SEC18 (Vesicular-fusion protein SEC18) in Saccharomyces cerevisiae

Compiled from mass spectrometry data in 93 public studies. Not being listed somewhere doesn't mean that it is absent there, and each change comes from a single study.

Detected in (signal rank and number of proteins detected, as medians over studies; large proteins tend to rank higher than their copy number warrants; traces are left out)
meiotic cells	#570 of 2600 (1 study)
cultured cells	#700 of 3100 (79 studies, middle half 560 to 890)
colonies	#870 of 2500 (1 study)

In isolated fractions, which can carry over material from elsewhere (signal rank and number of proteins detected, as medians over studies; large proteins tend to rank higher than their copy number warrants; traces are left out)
cultured cells, carbonate-washed membranes	#110 of 2900 (1 study)
cultured cells, crude membranes	#190 of 3500 (1 study)
cultured cells, vacuolar membrane	#210 of 2600 (1 study)
cultured cells, ribosomes	#190 of 1900 (1 study)
cultured cells, nucleus	#270 of 3400 (1 study)
cultured cells, vacuoles	#180 of 1200 (3 studies, 180 to 510)
cultured cells, chromatin	#410 of 4300 (2 studies, 340 to 480)
cultured cells, ER membranes, Rtn1 immunoisolation	#310 of 1600 (1 study)
cultured cells, ER membranes, Elo3 immunoisolation	#500 of 2100 (1 study)
cultured cells, 12,000 g pellet	#710 of 3600 (1 study)
cultured cells, insoluble fraction	#660 of 3000 (2 studies, 590 to 720)
cultured cells, mitochondria	#730 of 3500 (2 studies, 480 to 970)
cultured cells, 24,000 g pellet	#810 of 3400 (1 study)
cultured cells, 6,000 g pellet	#900 of 4000 (1 study)
cultured cells, soluble fraction	#740 of 2700 (2 studies, 700 to 770)
cultured cells, 1,000 g pellet	#920 of 3900 (1 study)
cultured cells, 78,000 g pellet	#840 of 2800 (1 study)
cultured cells, 3,000 g pellet	#1100 of 3900 (1 study)

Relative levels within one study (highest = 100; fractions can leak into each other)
fractions of cultured cells: carbonate-washed membranes 100, ER membranes, Rtn1 immunoisolation 100, crude membranes 67, whole 43
fractions of cultured cells: 1,000 g pellet 100, 12,000 g pellet 97, 6,000 g pellet 96, 3,000 g pellet 89, down to cytosol 30

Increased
wild-type Saccharomyces cerevisiae cells grown in SCD medium | tunicamycin (4 h) vs untreated | 1.6-fold (n=4)
Saccharomyces cerevisiae cells | 37 °C for 60 min vs 25 °C, Hsf1-depleted Msn2/4-deleted cells | 1.6-fold (n=3)
whole-cell homogenate of Saccharomyces cerevisiae (strain SSY122) cells grown in SCD medium | 8 mM DTT (2 h) vs untreated | 1.8-fold (n=3)
whole-cell homogenate of Saccharomyces cerevisiae (strain SSY122) cells grown in SCD medium | 2 ug/ml tunicamycin (3 h) vs untreated | 1.6-fold (n=3)

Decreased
soluble fraction of Saccharomyces cerevisiae cultures | 46 °C for 30 min vs 25 °C | 11-fold (n=3)
clarified lysate of Saccharomyces cerevisiae BY4742 cells from log-phase culture | desiccated and rehydrated soluble fraction vs total lysate | 1.6-fold (n=3)

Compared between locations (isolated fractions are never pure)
high-speed sedimentation fractions of cross-linked lysate of Saccharomyces cerevisiae cells expressing Myc-tagged Tpk3 | pellet vs supernatant fraction, unstressed | 1.5-fold higher (n=3)
Saccharomyces cerevisiae cells expressing Elo3 bait grown in SCD complete medium | Elo3-isolated ER membranes vs whole cell lysate | 3-fold higher (n=3)
Saccharomyces cerevisiae cells expressing Rtn1 bait grown in SCD complete medium | Rtn1-isolated ER membranes vs whole cell lysate | 2.9-fold higher (n=3)

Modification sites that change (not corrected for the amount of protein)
S221 phosphorylation (P18759): Saccharomyces cerevisiae wild-type cells grown in synthetic dextrose complete medium | nitrogen starvation vs exponential growth, wild type | 2.4-fold higher (n=6)
S226 phosphorylation (P18759): Saccharomyces cerevisiae cells grown in SD medium | 8 days of starvation vs exponential growth, both untreated | 2.9-fold lower (n=3)
S226 phosphorylation (P18759): Saccharomyces cerevisiae cells grown in SD medium | heat shock vs exponential growth, both untreated | 2.8-fold lower (n=3)
S226 phosphorylation (P18759): Saccharomyces cerevisiae BY4741 cells | starvation vs exponential growth | 4.5-fold lower (n=2)
S470 phosphorylation (P18759): Saccharomyces cerevisiae wild-type cells grown in synthetic dextrose complete medium | nitrogen starvation vs exponential growth, wild type | 2.4-fold lower (n=6)
T15 phosphorylation (P18759): Saccharomyces cerevisiae cells grown in SD medium | 8 days of starvation vs exponential growth, both untreated | quantified only in day 8 untreated (n=3)